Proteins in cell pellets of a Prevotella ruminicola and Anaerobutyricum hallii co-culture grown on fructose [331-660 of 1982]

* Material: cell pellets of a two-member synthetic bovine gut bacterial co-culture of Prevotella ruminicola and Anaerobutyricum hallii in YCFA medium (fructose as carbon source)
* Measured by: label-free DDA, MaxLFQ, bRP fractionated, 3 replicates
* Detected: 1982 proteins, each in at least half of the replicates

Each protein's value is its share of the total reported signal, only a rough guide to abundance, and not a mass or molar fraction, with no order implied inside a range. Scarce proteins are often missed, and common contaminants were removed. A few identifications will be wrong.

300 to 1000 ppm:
* nucleotide sugar dehydrogenase (AVO74466.1) from Megasphaera elsdenii
* pyruvate:ferredoxin (flavodoxin) oxidoreductase (AVO75048.1) from Megasphaera elsdenii
* Acetylxylan esterase (axeA1) from Xylanibacter ruminicola
* CS2D02G322900.1
* CS3B02G186000.1.cds1
* Protein RecA (recA) from Xylanibacter ruminicola
* molecular chaperone DnaK (SHI20779.1) from Butyrivibrio fibrisolvens
* Acetyl-CoA carboxylase, carboxyltransferase component (SHI24056.1) from Butyrivibrio fibrisolvens
* 3-hydroxybutyryl-CoA dehydrogenase (SHI72378.1) from Butyrivibrio fibrisolvens
* 50S ribosomal protein L27 (WP_005343674.1)
* 30S ribosomal protein S18 (WP_005344029.1)
* 30S ribosomal protein S11 (WP_005344623.1)
* 30S ribosomal protein S4 (WP_005344625.1)
* sugar phosphate isomerase/epimerase (WP_005344706.1)
* ATP synthase F0 subunit C (WP_005347476.1)
* 30S ribosomal protein S19 (WP_005347529.1)
* FAD-dependent oxidoreductase (WP_005347560.1)
* HU family DNA-binding protein (WP_005348434.1)
* sodium ion-translocating decarboxylase subunit beta (WP_005349917.1) from Anaerobutyricum hallii
* hypoxanthine phosphoribosyltransferase (WP_013062998.1)
* indolepyruvate oxidoreductase subunit beta (WP_013063028.1)
* O-acetylhomoserine aminocarboxypropyltransferase/cysteine synthase (WP_013063038.1)
* RidA family protein (WP_013063066.1) from Prevotella ruminicola
* 30S ribosomal protein S17 (WP_013063072.1)
* DNA topoisomerase (ATP-hydrolyzing) subunit B (WP_013063082.1)
* ribosome-associated translation inhibitor RaiA (WP_013063088.1)
* methylmalonyl-CoA mutase (WP_013063112.1) from Prevotella ruminicola
* bifunctional dihydroorotate dehydrogenase B NAD binding subunit/NADPH-dependent glutamate synthase (WP_013063141.1)
* hypothetical protein (WP_013063143.1) from Prevotella ruminicola
* phosphoribosylamine--glycine ligase (WP_013063155.1) from Prevotella ruminicola
* OmpH family outer membrane protein (WP_013063167.1)
* NADH-quinone oxidoreductase subunit D (WP_013063171.1) from Prevotella ruminicola
* DUF5110 domain-containing protein (WP_013063174.1) from Prevotella ruminicola
* cell division protein FtsZ (WP_013063184.1)
* hypothetical protein (WP_013063198.1)
* 50S ribosomal protein L30 (WP_013063208.1)
* 30S ribosomal protein S11 (WP_013063216.1)
* aminopeptidase P family protein (WP_013063221.1) from Prevotella ruminicola
* YfhO family protein (WP_013063224.1) from Prevotella ruminicola
* ROK family protein (WP_013063241.1) from Prevotella ruminicola
* VWA domain-containing protein (WP_013063246.1) from Prevotella ruminicola
* hypothetical protein (WP_013063253.1) from Prevotella ruminicola
* glycine dehydrogenase subunit 2 (WP_013063268.1) from Prevotella ruminicola
* translational GTPase TypA (WP_013063277.1) from Prevotella ruminicola
* TonB-dependent receptor (WP_013063324.1) from Prevotella ruminicola
* response regulator (WP_013063336.1) from Prevotella ruminicola
* HlyD family secretion protein (WP_013063338.1) from Prevotella ruminicola
* chain-length determining protein (WP_013063358.1) from Prevotella ruminicola
* carbamoyl-phosphate synthase (glutamine-hydrolyzing) large subunit (WP_013063373.1) from Prevotella ruminicola
* phosphoglucosamine mutase (WP_013063379.1)
* hybrid sensor histidine kinase/response regulator (WP_013063382.1)
* glycoside hydrolase family 97 protein (WP_013063423.1) from Prevotella ruminicola
* alpha-galactosidase (WP_013063473.1) from Prevotella ruminicola
* ROK family protein (WP_013063478.1) from Prevotella ruminicola
* hypothetical protein (WP_013063490.1) from Prevotella ruminicola
* DUF4254 domain-containing protein (WP_013063500.1)
* beta-glycosidase (WP_013063507.1) from Prevotella ruminicola
* 30S ribosomal protein S15 (WP_013063513.1)
* alpha-N-arabinofuranosidase (WP_013063521.1) from Prevotella ruminicola
* aminoacyl-histidine dipeptidase (WP_013063528.1) from Prevotella ruminicola
* DUF1015 domain-containing protein (WP_013063529.1) from Prevotella ruminicola
* acetylglutamate kinase (WP_013063544.1) from Prevotella ruminicola
* ParB/RepB/Spo0J family partition protein (WP_013063546.1)
* copper homeostasis protein CutC (WP_013063564.1) from Prevotella ruminicola
* hypothetical protein (WP_013063565.1) from Prevotella ruminicola
* helix-turn-helix domain-containing protein (WP_013063601.1)
* CinA family protein (WP_013063611.1)
* thioredoxin-disulfide reductase (WP_013063673.1) from Prevotella ruminicola
* type IIA DNA topoisomerase subunit B (WP_013063691.1) from Prevotella ruminicola
* response regulator transcription factor (WP_013063705.1)
* porin family protein (WP_013063730.1) from Prevotella ruminicola
* glycosidase (WP_013063762.1) from Prevotella ruminicola
* response regulator transcription factor (WP_013063765.1) from Prevotella ruminicola
* 2-oxoglutarate ferredoxin oxidoreductase subunit gamma (WP_013063811.1)
* valine--tRNA ligase (WP_013063839.1) from Prevotella ruminicola
* F0F1 ATP synthase subunit alpha (WP_013063841.1)
* glycine--tRNA ligase (WP_013063866.1)
* 3'-5' exonuclease (WP_013063885.1) from Prevotella ruminicola
* LemA family protein (WP_013063896.1) from Prevotella ruminicola
* glycoside hydrolase family 92 protein (WP_013063899.1) from Prevotella ruminicola
* NAD(P)/FAD-dependent oxidoreductase (WP_013063907.1) from Prevotella ruminicola
* glutamine synthetase (WP_013063918.1)
* uroporphyrinogen-III synthase (WP_013063921.1)
* single-stranded DNA-binding protein (WP_013063962.1)
* alpha-amylase (WP_013063995.1) from Prevotella ruminicola
* 4Fe-4S dicluster domain-containing protein (WP_013064037.1)
* 4Fe-4S binding protein (WP_013064057.1) from Prevotella ruminicola
* alkaline phosphatase family protein (WP_013064119.1) from Prevotella ruminicola
* phenylalanine--tRNA ligase subunit beta (WP_013064139.1) from Prevotella ruminicola
* alpha-amylase (WP_013064162.1) from Prevotella ruminicola
* pantoate--beta-alanine ligase (WP_013064169.1) from Prevotella ruminicola
* mannonate dehydratase (WP_013064172.1)
* molecular chaperone HtpG (WP_013064202.1)
* hypothetical protein (WP_013064218.1) from Prevotella ruminicola
* signal recognition particle-docking protein FtsY (WP_013064234.1) from Prevotella ruminicola
* GNAT family N-acetyltransferase (WP_013064261.1)
* YicC family protein (WP_013064277.1)
* methionine adenosyltransferase (WP_013064279.1)
* tagaturonate reductase (WP_013064280.1)
* ribose 5-phosphate isomerase B (WP_013064281.1)
* thiol protease/hemagglutinin prtT (WP_013064282.1) from Prevotella ruminicola
* nucleoside phosphorylase (WP_013064290.1)
* shikimate dehydrogenase (WP_013064311.1) from Prevotella ruminicola
* cysteine synthase A (WP_013064323.1)
* thiazole biosynthesis protein ThiJ (WP_013064333.1) from Prevotella ruminicola
* DUF5020 family protein (WP_013064358.1) from Prevotella ruminicola
* ATP-binding cassette domain-containing protein (WP_013064368.1) from Prevotella ruminicola
* phenylalanine--tRNA ligase subunit alpha (WP_013064371.1)
* AsnC family transcriptional regulator (WP_013064402.1)
* mannitol dehydrogenase family protein (WP_013064486.1) from Prevotella ruminicola
* NAD(P)H nitroreductase (WP_013064502.1)
* HU family DNA-binding protein (WP_013064518.1)
* ATP-binding protein (WP_013064532.1)
* 6-phosphofructokinase (WP_013064537.1)
* DUF4831 family protein (WP_013064539.1) from Prevotella ruminicola
* TolC family protein (WP_013064579.1) from Prevotella ruminicola
* transcription elongation factor GreA (WP_013064600.1)
* (E)-4-hydroxy-3-methylbut-2-enyl-diphosphate synthase (WP_013064623.1) from Prevotella ruminicola
* DNA gyrase subunit A (WP_013064631.1) from Prevotella ruminicola
* SusC/RagA family TonB-linked outer membrane protein (WP_013064632.1) from Prevotella ruminicola
* carbohydrate kinase (WP_013064637.1) from Prevotella ruminicola
* hypothetical protein (WP_013064641.1) from Prevotella ruminicola
* rod shape-determining protein (WP_013064665.1)
* proline--tRNA ligase (WP_013064667.1)
* NADH peroxidase (WP_013064684.1)
* DUF5606 domain-containg protein (WP_013064694.1)
* hypothetical protein (WP_013064705.1) from Prevotella ruminicola
* diaminopimelate dehydrogenase (WP_013064713.1)
* L-arabinose isomerase (WP_013064727.1) from Prevotella ruminicola
* 50S ribosomal protein L6 (WP_013064742.1)
* type I DNA topoisomerase (WP_013064748.1)
* dTDP-4-dehydrorhamnose 3,5-epimerase (WP_013064752.1) from Prevotella ruminicola
* hypothetical protein (WP_013064756.1)
* putative transporter (WP_013064796.1)
* transcription termination/antitermination factor NusG (WP_013064805.1)
* M20 family metallo-hydrolase (WP_013064815.1)
* 2-oxoacid:ferredoxin oxidoreductase subunit beta (WP_013064854.1)
* imidazole glycerol phosphate synthase subunit HisH (WP_013064857.1) from Prevotella ruminicola
* guanylate kinase (WP_013064872.1)
* 50S ribosomal protein L22 (WP_013064877.1)
* asparagine--tRNA ligase (WP_013064884.1)
* ATP-binding cassette domain-containing protein (WP_013064916.1)
* serine protease (WP_013064960.1) from Prevotella ruminicola
* pyruvate kinase (WP_013064982.1) from Prevotella ruminicola
* bifunctional folylpolyglutamate synthase/dihydrofolate synthase (WP_013065013.1) from Prevotella ruminicola
* glutamine-hydrolyzing GMP synthase (WP_013065020.1)
* uridine kinase (WP_013065046.1)
* cell division protein FtsA (WP_013065058.1)
* 1-deoxy-D-xylulose-5-phosphate reductoisomerase (WP_013065072.1)
* aspartate--tRNA ligase (WP_013065074.1) from Prevotella ruminicola
* DUF3127 domain-containing protein (WP_013065082.1) from Prevotella ruminicola
* glucose-1-phosphate thymidylyltransferase RfbA (WP_013065115.1) from Prevotella ruminicola
* translation initiation factor IF-2 (WP_013065133.1) from Prevotella ruminicola
* peptidase C69 (WP_013065181.1) from Prevotella ruminicola
* succinate CoA transferase (WP_013065192.1)
* hypothetical protein (WP_013065198.1) from Prevotella ruminicola
* lipoprotein (WP_013065219.1) from Prevotella ruminicola
* glutamine--tRNA ligase/YqeY domain fusion protein (WP_013065220.1)
* nucleotide exchange factor GrpE (WP_013065271.1) from Prevotella ruminicola
* 30S ribosomal protein S21 (WP_013065274.1)
* 50S ribosomal protein L16 (WP_013065278.1) from Prevotella ruminicola
* Dabb family protein (WP_013065314.1)
* hypothetical protein (WP_013065329.1) from Prevotella ruminicola
* winged helix-turn-helix transcriptional regulator (WP_013065330.1)
* DUF4270 domain-containing protein (WP_013065332.1) from Prevotella ruminicola
* NADH-quinone oxidoreductase subunit B (WP_013065348.1) from Prevotella ruminicola
* 16S rRNA (cytosine(1402)-N(4))-methyltransferase RsmH (WP_013065354.1)
* alpha/beta hydrolase (WP_013065376.1)
* aminotransferase class I/II-fold pyridoxal phosphate-dependent enzyme (WP_013065412.1) from Prevotella ruminicola
* S9 family peptidase (WP_013065467.1) from Prevotella ruminicola
* 50S ribosomal protein L23 (WP_013065472.1)
* phospho-sugar mutase (WP_013065481.1)
* 16S rRNA (cytidine(1402)-2'-O)-methyltransferase (WP_013065482.1)
* glutaredoxin (WP_013065484.1)
* tryptophan--tRNA ligase (WP_013065489.1) from Prevotella ruminicola
* GDP-mannose 4,6-dehydratase (WP_013065500.1)
* DUF4975 domain-containing protein (WP_013065502.1) from Prevotella ruminicola
* IMP cyclohydrolase (WP_013065513.1)
* leucine--tRNA ligase (WP_013065560.1)
* cation-translocating P-type ATPase (WP_013065581.1) from Prevotella ruminicola
* glutamine synthetase (WP_013065587.1) from Prevotella ruminicola
* D-alanine--D-alanine ligase (WP_013065606.1) from Prevotella ruminicola
* hypothetical protein (WP_013065615.1) from Prevotella ruminicola
* 50S ribosomal protein L24 (WP_013065652.1)
* 5-(carboxyamino)imidazole ribonucleotide mutase (WP_013065668.1)
* DUF2807 domain-containing protein (WP_013065673.1) from Prevotella ruminicola
* DegT/DnrJ/EryC1/StrS family aminotransferase (WP_013065674.1) from Prevotella ruminicola
* aspartate-semialdehyde dehydrogenase (WP_013065686.1)
* S9 family peptidase (WP_013065720.1)
* 3-isopropylmalate dehydrogenase (WP_013065727.1)
* lipoprotein (WP_013065733.1)
* glutamate synthase large subunit (WP_021906354.1)
* transcription termination/antitermination factor NusG (WP_021906548.1)
* carbamate kinase (WP_021906679.1)
* RidA family protein (WP_021906682.1)
* aspartate carbamoyltransferase regulatory subunit (WP_021906797.1)
* aspartate carbamoyltransferase (WP_021906798.1)
* 3-phosphoserine/phosphohydroxythreonine transaminase (WP_021906989.1)
* fructose-6-phosphate aldolase (WP_021907023.1)
* NADH dehydrogenase (WP_021907073.1) from Anaerobutyricum hallii
* orotate phosphoribosyltransferase (WP_021907108.1)
* HPr family phosphocarrier protein (WP_021907115.1)
* 30S ribosomal protein S15 (WP_021907117.1)
* hypothetical protein (WP_021907125.1)
* electron transfer flavoprotein subunit alpha/FixB family protein (WP_021907152.1)
* dihydroxy-acid dehydratase (WP_021907262.1)
* basic amino acid ABC transporter substrate-binding protein (WP_021907271.1) from Anaerobutyricum hallii
* Mrp/NBP35 family ATP-binding protein (WP_021907411.1) from Anaerobutyricum hallii
* elongation factor P (WP_021907673.1)
* PTS-dependent dihydroxyacetone kinase phosphotransferase subunit DhaM (WP_021907692.1)
* serine hydroxymethyltransferase (WP_021907745.1)
* 50S ribosomal protein L22 (WP_021907830.1)
* 50S ribosomal protein L29 (WP_021907833.1) from Anaerobutyricum hallii
* 30S ribosomal protein S2 (WP_021907933.1)
* 50S ribosomal protein L17 (WP_021908062.1)
* ribosome-associated translation inhibitor RaiA (WP_021908115.1)
* phosphoribosylaminoimidazolecarboxamide formyltransferase (WP_021908157.1)
* acetyl-CoA carboxylase biotin carboxylase subunit (WP_021908261.1)
* 50S ribosomal protein L19 (WP_021908291.1)
* glucose-1-phosphate thymidylyltransferase RfbA (WP_021908301.1) from Anaerobutyricum hallii
* F0F1 ATP synthase subunit beta (WP_021908331.1) from Anaerobutyricum hallii
* 4Fe-4S dicluster domain-containing protein (WP_028907131.1)
* alanine--tRNA ligase (WP_028907269.1)
* ATP synthase F0 subunit C (WP_028913239.1)
* tetratricopeptide repeat protein (WP_033149361.1)
* 50S ribosomal protein L18 (WP_033149489.1)
* deoxyribose-phosphate aldolase (WP_033150612.1)
* uracil phosphoribosyltransferase (WP_033150812.1)
* cytidine deaminase (WP_033150890.1)
* ATP-dependent Clp protease ATP-binding subunit ClpX (WP_033151027.1)
* ATP phosphoribosyltransferase (WP_033151401.1)
* ATP-dependent Clp endopeptidase proteolytic subunit ClpP (WP_041385468.1) from Prevotella ruminicola
* hypothetical protein (WP_041385470.1) from Prevotella ruminicola
* M3 family metallopeptidase (WP_041385624.1) from Prevotella ruminicola
* LysM peptidoglycan-binding domain-containing protein (WP_041385637.1) from Prevotella ruminicola
* carbamoyl-phosphate synthase (glutamine-hydrolyzing) large subunit (WP_041385674.1) from Prevotella ruminicola
* hypothetical protein (WP_041385810.1) from Prevotella ruminicola
* septum formation protein Maf (WP_041385833.1) from Prevotella ruminicola
* NfeD family protein (WP_041385839.1)
* glutathione peroxidase (WP_041385870.1)
* LruC domain-containing protein (WP_041385886.1) from Prevotella ruminicola
* hypothetical protein (WP_041385984.1) from Prevotella ruminicola
* FprA family A-type flavoprotein (WP_041386000.1) from Prevotella ruminicola
* glycosyl hydrolase (WP_041386050.1) from Prevotella ruminicola
* DUF853 family protein (WP_041386085.1) from Prevotella ruminicola
* efflux RND transporter periplasmic adaptor subunit (WP_041386127.1) from Prevotella ruminicola
* RagB/SusD family nutrient uptake outer membrane protein (WP_041386167.1) from Prevotella ruminicola
* TonB-dependent receptor (WP_041386238.1) from Prevotella ruminicola
* acetyl-CoA carboxylase (WP_041386292.1) from Prevotella ruminicola
* threonine--tRNA ligase (WP_041386570.1)
* 2-oxoacid:acceptor oxidoreductase subunit alpha (WP_041386837.1) from Prevotella ruminicola
* transcription antitermination factor NusB (WP_049769049.1) from Prevotella ruminicola
* response regulator (WP_049769067.1) from Prevotella ruminicola
* sigma-70 family RNA polymerase sigma factor (WP_049769098.1) from Prevotella ruminicola
* alpha/beta hydrolase (WP_049769120.1)
* TonB-dependent receptor (WP_074683928.1) from Prevotella ruminicola
* peptidylprolyl isomerase (WP_080517151.1)
* glucosamine-6-phosphate deaminase (WP_080517171.1) from Prevotella ruminicola
* arabinosidase (WP_080517222.1) from Prevotella ruminicola
* Fe-S-containing hydro-lyase (WP_096238846.1) from Anaerobutyricum hallii
* lysine--tRNA ligase (WP_096238879.1)
* serine--tRNA ligase (WP_096238916.1) from Anaerobutyricum hallii
* sn-glycerol-1-phosphate dehydrogenase (WP_096238927.1)
* ornithine carbamoyltransferase (WP_096238994.1)
* transcription elongation factor GreA (WP_096238997.1)
* proline--tRNA ligase (WP_096239080.1) from Anaerobutyricum hallii
* peptidylprolyl isomerase (WP_096239082.1)
* ABC transporter substrate-binding protein (WP_096239088.1) from Anaerobutyricum hallii
* branched-chain amino acid aminotransferase (WP_096239112.1) from Anaerobutyricum hallii
* diaminopimelate dehydrogenase (WP_096239177.1) from Anaerobutyricum hallii
* ABC transporter substrate-binding protein (WP_096239185.1) from Anaerobutyricum hallii
* L,D-transpeptidase family protein (WP_096239349.1) from Anaerobutyricum hallii
* alpha-hydroxy-acid oxidizing protein (WP_096239360.1)
* ATP-dependent Clp endopeptidase proteolytic subunit ClpP (WP_096239363.1) from Anaerobutyricum hallii
* carbamoyl-phosphate synthase large subunit (WP_096239388.1) from Anaerobutyricum hallii
* LL-diaminopimelate aminotransferase (WP_096239391.1) from Anaerobutyricum hallii
* hypothetical protein (WP_096239411.1)
* signal recognition particle protein (WP_096239423.1) from Anaerobutyricum hallii
* enoyl-[acyl-carrier-protein] reductase FabK (WP_096239444.1)
* 3-oxoacyl-[acyl-carrier-protein] reductase (WP_096239446.1)
* 4Fe-4S binding protein (WP_096239455.1) from Anaerobutyricum hallii
* 2,3-bisphosphoglycerate-independent phosphoglycerate mutase (WP_096239478.1)
* molybdopterin-dependent oxidoreductase (WP_096239503.1) from Anaerobutyricum hallii
* PTS mannose/fructose/sorbose transporter family subunit IID (WP_096239531.1) from Anaerobutyricum hallii
* transcription termination/antitermination protein NusA (WP_096239610.1) from Anaerobutyricum hallii
* amino acid ABC transporter ATP-binding protein (WP_096239679.1) from Anaerobutyricum hallii
* FprA family A-type flavoprotein (WP_096239812.1) from Anaerobutyricum hallii
* glutamine synthetase type III (WP_096239873.1) from Anaerobutyricum hallii
* adenylosuccinate synthase (WP_096239884.1)
* polyribonucleotide nucleotidyltransferase (WP_096240249.1)
* phosphoribosylformylglycinamidine synthase (WP_096240271.1) from Anaerobutyricum hallii
* putative manganese-dependent inorganic diphosphatase (WP_096240381.1) from Anaerobutyricum hallii
* SEC-C domain-containing protein (WP_096240385.1)
* argininosuccinate synthase (WP_096240432.1)
* phosphoglycerate dehydrogenase (WP_096240479.1)
* NADPH-dependent glutamate synthase (WP_096240487.1) from Anaerobutyricum hallii
* 23S rRNA (guanosine(2251)-2'-O)-methyltransferase RlmB (WP_096240523.1) from Anaerobutyricum hallii
* cysteine--tRNA ligase (WP_096240525.1) from Anaerobutyricum hallii
* oxaloacetate decarboxylase subunit alpha (WP_096240715.1) from Anaerobutyricum hallii
* phosphoribosylamine--glycine ligase (WP_096240733.1) from Anaerobutyricum hallii
* phosphoribosylformylglycinamidine cyclo-ligase (WP_096240734.1) from Anaerobutyricum hallii
* dihydroorotate dehydrogenase (WP_096240738.1)
* 4-hydroxy-tetrahydrodipicolinate synthase (WP_096240845.1) from Anaerobutyricum hallii
* 2-C-methyl-D-erythritol 4-phosphate cytidylyltransferase (WP_096240927.1)
* leucine--tRNA ligase (WP_096240932.1)
* adenylate kinase (WP_096241119.1)
* F0F1 ATP synthase subunit beta (WP_096241138.1) from Anaerobutyricum hallii
* DNA-directed RNA polymerase subunit beta' (WP_096241213.1)
* hypothetical protein (WP_096241298.1) from Anaerobutyricum hallii
* BMC domain-containing protein (WP_096241299.1) from Anaerobutyricum hallii
* glycogen/starch/alpha-glucan phosphorylase (WP_096241307.1)
* Ig-like domain-containing protein (WP_096241314.1) from Anaerobutyricum hallii
* F0F1 ATP synthase subunit alpha (WP_096241393.1)
* glycine--tRNA ligase (WP_096241574.1) from Anaerobutyricum hallii
* preprotein translocase subunit YajC (WP_096241603.1)
* hypothetical protein (WP_123864871.1)
* tetratricopeptide repeat protein (WP_139294878.1) from Prevotella ruminicola
* prohibitin family protein (WP_143010946.1)
* DUF4842 domain-containing protein (WP_143040051.1) from Prevotella ruminicola
* bifunctional UDP-3-O-[3-hydroxymyristoyl] N-acetylglucosamine deacetylase/3-hydroxyacyl-ACP dehydratase (WP_143040074.1)
* family 20 glycosylhydrolase (WP_143040091.1) from Prevotella ruminicola
* mannose-6-phosphate isomerase (WP_143040098.1) from Prevotella ruminicola
* CUB domain-containing protein (WP_143040111.1) from Prevotella ruminicola
* hypothetical protein (WP_143040120.1) from Prevotella ruminicola
* DUF4842 domain-containing protein (WP_143040128.1) from Prevotella ruminicola
* RagB/SusD family nutrient uptake outer membrane protein (WP_143040133.1) from Prevotella ruminicola
* family 78 glycoside hydrolase catalytic domain (WP_148214881.1) from Prevotella ruminicola
* hypothetical protein (WP_148214887.1) from Prevotella ruminicola
* carboxylesterase family protein (WP_148214888.1) from Prevotella ruminicola
* peptidase S41 (WP_148214897.1) from Prevotella ruminicola